**Proteome changes in mouse postnatal cortical astrocytes cultured with EGF plus bFGF versus bFGF alone**

Cortical astroglia from 5–6-day-old C57BL/6J mice were grown for 10 days in serum-containing medium supplemented either with epidermal growth factor (EGF) and basic fibroblast growth factor (bFGF), or with bFGF alone. EGF is a strong mitogen for astroglia, and cultures grown with both factors convert into neurons more readily when a proneural factor such as Neurog2 is overexpressed. The comparison looks for proteins that might set this difference in reprogramming capacity, such as the chromatin architectural protein HMGB2.

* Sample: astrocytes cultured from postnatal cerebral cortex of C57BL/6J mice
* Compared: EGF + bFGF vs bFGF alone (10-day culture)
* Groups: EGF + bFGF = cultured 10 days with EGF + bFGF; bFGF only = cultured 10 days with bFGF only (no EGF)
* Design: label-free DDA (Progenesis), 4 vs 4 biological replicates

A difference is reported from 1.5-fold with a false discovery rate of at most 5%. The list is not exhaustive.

Of 1187 proteins compared, 41 were higher and 57 lower in “EGF + bFGF” than in “bFGF only”.

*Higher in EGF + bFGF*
Slc7a5 (Large neutral amino acids transporter small subunit 1) [Q9Z127]: 4.1x, 4/4 agree; Tfrc (Transferrin receptor protein 1) [Q62351]: 3.5x, 4/4 agree; Ybx3 (Y-box-binding protein 3) [Q9JKB3]: 2.8x, 4/4 agree; Slc4a4 (Electrogenic sodium bicarbonate cotransporter 1) [O88343]: 2.7x, 4/4 agree; Smc4 (Structural maintenance of chromosomes protein 4) [Q8CG47]: 2.5x, 4/4 agree; Hip1 (Huntingtin-interacting protein 1) [Q8VD75]: 2.5x, 4/4 agree; Gpt2 (Alanine aminotransferase 2) [Q8BGT5]: 2.4x, 4/4 agree; Asns (Asparagine synthetase [glutamine-hydrolyzing]) [Q61024]: 2.2x, 4/4 agree; Mcm2 (DNA replication licensing factor MCM2) [P97310]: 2.1x, 4/4 agree; Ptma (Prothymosin alpha) [P26350]: 2.1x, 4/4 agree; Mcm3 (DNA replication licensing factor MCM3) [P25206]: 2.1x, 4/4 agree; Slc1a4 (Neutral amino acid transporter A) [O35874]: 2.1x, 4/4 agree; Ndufa7 (NADH dehydrogenase [ubiquinone] 1 alpha subcomplex subunit 7) [Q9Z1P6]: 2.1x, 4/4 agree; Slc1a2 (Excitatory amino acid transporter 2) [P43006]: 2.1x, 4/4 agree; Rcc2 (Protein RCC2) [Q8BK67]: 2.1x, 4/4 agree; Marcks (Myristoylated alanine-rich C-kinase substrate) [P26645]: 1.9x, 4/4 agree; Fabp7 (Fatty acid-binding protein, brain) [P51880]: 1.9x, 4/4 agree; Gpd1 (Glycerol-3-phosphate dehydrogenase [NAD(+)], cytoplasmic) [P13707]: 1.9x, 4/4 agree; Crot (Peroxisomal carnitine O-octanoyltransferase) [Q9DC50]: 1.8x, 4/4 agree; Pcna (Proliferating cell nuclear antigen) [P17918]: 1.8x, 4/4 agree; Hmgb2 (High mobility group protein B2) [P30681]: 1.8x, 4/4 agree; Aldh5a1 (Succinate-semialdehyde dehydrogenase, mitochondrial) [Q8BWF0]: 1.8x, 4/4 agree; Fabp5 (Fatty acid-binding protein 5) [Q05816]: 1.8x, 4/4 agree; Psip1 (PC4 and SFRS1-interacting protein) [Q99JF8]: 1.8x, 4/4 agree; Luc7l2 (Putative RNA-binding protein Luc7-like 2) [Q7TNC4]: 1.8x, 4/4 agree; Scd2/Scd3 (Stearoyl-CoA desaturase 2) [P13011]: 1.7x, 4/4 agree; Tmpo (Lamina-associated polypeptide 2, isoforms alpha/zeta) [Q61033]: 1.7x, 4/4 agree; Slc3a2 (Amino acid transporter heavy chain SLC3A2) [P10852]: 1.7x, 4/4 agree.
Shmt2 (Serine hydroxymethyltransferase, mitochondrial) [Q9CZN7]: 1.6x, 4/4 agree; Cntn1/Ppfibp1 (Contactin-1) [P12960]: 1.6x, 4/4 agree; Cadm4 (Cell adhesion molecule 4) [Q8R464]: 1.6x, 4/4 agree; Vars1 (Valine--tRNA ligase) [Q9Z1Q9]: 1.6x, 4/4 agree; Eif4b (Eukaryotic translation initiation factor 4B) [Q8BGD9]: 1.5x, 4/4 agree; Ddx39a (ATP-dependent RNA helicase DDX39A) [Q8VDW0]: 1.5x, 4/4 agree; Trap1 (Heat shock protein 75 kDa, mitochondrial) [Q9CQN1]: 1.5x, 4/4 agree; Acsbg1 (Long-chain-fatty-acid--CoA ligase ACSBG1) [Q99PU5]: 1.5x, 4/4 agree; Glul (Glutamine synthetase) [P15105]: 1.5x, 4/4 agree; Atp1b2 (Sodium/potassium-transporting ATPase subunit beta-2) [P14231]: 1.5x, 4/4 agree; Psph (Phosphoserine phosphatase) [Q99LS3]: 1.5x, 4/4 agree; Anp32e (Acidic leucine-rich nuclear phosphoprotein 32 family member E) [P97822]: 1.5x, 4/4 agree; Uqcrb (MGI Symbol) [ENSMUSP00000021993]: 1.5x, 4/4 agree.

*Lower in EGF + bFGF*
Hspb1 (Heat shock protein beta-1) [P14602]: 3.5x, 4/4 agree; Lcp1 (Plastin-2) [Q61233]: 3.4x, 4/4 agree; Ass1 (Argininosuccinate synthase) [P16460]: 3.1x, 4/4 agree; Ctss (MGI Symbol) [ENSMUSP00000015667]: 2.8x, 4/4 agree; Akr1c21 (Aldo-keto reductase family 1 member C21) [Q91WR5]: 2.6x, 4/4 agree; Gstm2 (Glutathione S-transferase Mu 2) [P15626]: 2.5x, 4/4 agree; Ahnak (MGI Symbol) [ENSMUSP00000090633]: 2.5x, 4/4 agree; Cnn1 (Calponin-1) [Q08091]: 2.3x, 4/4 agree; Palld (Palladin) [Q9ET54]: 2.2x, 4/4 agree; Fbxo2 (F-box only protein 2) [Q80UW2]: 2.2x, 4/4 agree; Ndrg1 (Protein NDRG1) [Q62433]: 2.2x, 4/4 agree; Pls3 (Plastin-3) [Q99K51]: 2.1x, 4/4 agree; Tubb3 (Tubulin beta-3 chain) [Q9ERD7]: 2.1x, 4/4 agree; Aldh1a1/Aldh1a7 (Aldehyde dehydrogenase 1A1) [P24549]: 2x, 4/4 agree; Capg (MGI Symbol) [ENSMUSP00000063389]: 2x, 4/4 agree; Tagln (Transgelin) [P37804]: 2x, 4/4 agree; Actn1/Actn3 (Alpha-actinin-1) [Q7TPR4]: 2x, 4/4 agree; Stom (Stomatin) [P54116]: 1.9x, 4/4 agree; Lgals3 (MGI Symbol) [ENSMUSP00000114350]: 1.9x, 4/4 agree; Myl12a (MGI Symbol) [ENSMUSP00000024846]: 1.9x, 4/4 agree.
Myl9 (Myosin regulatory light polypeptide 9) [Q9CQ19]: 1.9x, 4/4 agree; Serpinb6a (MGI Symbol) [ENSMUSP00000017188]: 1.8x, 4/4 agree; Myo1e (Unconventional myosin-Ie) [E9Q634]: 1.8x, 4/4 agree; Plk2 (Serine/threonine-protein kinase PLK2) [P53351]: 1.8x, 4/4 agree; Acta2/Actg2 (Actin, aortic smooth muscle) [P62737]: 1.8x, 4/4 agree; Ctsb (Cathepsin B) [P10605]: 1.8x, 4/4 agree; Cavin1 (Caveolae-associated protein 1) [O54724]: 1.7x, 4/4 agree; Gm5884 (MGI Symbol) [ENSMUSP00000036849]: 1.7x, 4/4 agree; Anxa11 (Annexin A11) [P97384]: 1.7x, 4/4 agree; Actn4 (Alpha-actinin-4) [P57780]: 1.7x, 4/4 agree; Hmox1 (Heme oxygenase 1) [P14901]: 1.7x, 4/4 agree; Dclk1/Nid2 (Serine/threonine-protein kinase DCLK1) [Q9JLM8]: 1.7x, 4/4 agree; Dusp3 (Dual specificity protein phosphatase 3) [Q9D7X3]: 1.7x, 4/4 agree; Ptgr1 (Prostaglandin reductase 1) [Q91YR9]: 1.7x, 4/4 agree; Gsn/Scin (Gelsolin) [P13020]: 1.7x, 4/4 agree; Anxa4 (Annexin A4) [P97429]: 1.7x, 4/4 agree; Tpm1 (Tropomyosin alpha-1 chain) [P58771]: 1.7x, 4/4 agree; Flnc (Filamin-C) [Q8VHX6]: 1.7x, 4/4 agree; Pea15 (Astrocytic phosphoprotein PEA-15) [Q62048]: 1.6x, 4/4 agree; S100a11 (Protein S100-A11) [P50543]: 1.6x, 4/4 agree.
Flnb (Filamin-B) [Q80X90]: 1.6x, 4/4 agree; Rtn1 (MGI Symbol) [ENSMUSP00000021497]: 1.6x, 4/4 agree; Atp1a1 (Sodium/potassium-transporting ATPase subunit alpha-1) [Q8VDN2]: 1.6x, 4/4 agree; Prdx5 (Peroxiredoxin-5, mitochondrial) [P99029]: 1.6x, 4/4 agree; Rtn1 (Reticulon-1) [Q8K0T0]: 1.6x, 4/4 agree; Tuba4a (MGI Symbol) [ENSMUSP00000078429]: 1.6x, 4/4 agree; Lamp2 (Lysosome-associated membrane glycoprotein 2) [P17047]: 1.6x, 4/4 agree; Uchl1 (Ubiquitin carboxyl-terminal hydrolase isozyme L1) [Q9R0P9]: 1.6x, 4/4 agree; Cyb5r3 (NADH-cytochrome b5 reductase 3) [Q9DCN2]: 1.6x, 4/4 agree; Gpc4/Gpc6 (Glypican-4) [P51655]: 1.5x, 4/4 agree; Plbd2 (Putative phospholipase B-like 2) [Q3TCN2]: 1.5x, 4/4 agree; Cnn2 (Calponin-2) [Q08093]: 1.5x, 4/4 agree; Myl12b (Myosin regulatory light chain 12B) [Q3THE2]: 1.5x, 4/4 agree; Cpt1a (Carnitine O-palmitoyltransferase 1, liver isoform) [P97742]: 1.5x, 4/4 agree; Ncoa2 (Nuclear receptor coactivator 2) [Q61026]: 1.5x, 4/4 agree; Msn (Moesin) [P26041]: 1.5x, 4/4 agree; Map1b (Microtubule-associated protein 1B) [P14873]: 1.5x, 4/4 agree.

With EGF, cultures have more proliferation and DNA replication proteins (MCM2, MCM3, PCNA, SMC4), HMGB2, amino acid transporters and amino acid synthesis enzymes (Slc7a5, Slc3a2, Asns, Psph, Shmt2), and the transferrin receptor, consistent with faster growth. Without EGF, actomyosin and smooth-muscle-type contractile proteins (transgelin, calponin-1, Acta2, Myl9, palladin) and Hspb1 are higher. Higher levels of plastin-2, cathepsin S, galectin-3 and Capg in the bFGF-only cultures suggest they may also contain more microglia, so part of the difference may reflect cell composition.